**Nop58 – NOP58 in Cricetulus griseus [G3GYX2]**

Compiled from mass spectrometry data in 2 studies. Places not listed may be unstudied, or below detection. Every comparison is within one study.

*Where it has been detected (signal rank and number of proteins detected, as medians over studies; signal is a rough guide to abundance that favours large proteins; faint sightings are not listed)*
• CHO-K1 cells; rank 470 of 730 (1 study)
• CHO cells; rank 670 of 1100 (1 study)

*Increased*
• CHO DP-12 cells in fed-batch suspension culture, day 6; concentrated feed (hyperosmolality) vs control medium addition, day 6: 3× (n=4)
• CHO DP-12 cells in fed-batch suspension culture, day 8; concentrated feed (hyperosmolality) vs control medium addition, day 8: 1.8× (n=4)